Title: ROHU_011266 Cytochrome P450 2U1 in Labeo rohita [A0A498LQX9]

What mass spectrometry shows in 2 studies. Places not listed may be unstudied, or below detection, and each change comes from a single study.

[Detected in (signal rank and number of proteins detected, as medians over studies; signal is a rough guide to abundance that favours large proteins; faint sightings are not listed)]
• kidney	#270 of 820 (1 study)
• kidney (Labeo rohita with Edwardsiella tarda)	#270 of 660 (1 study)
• intestine	#730 of 2000 (1 study)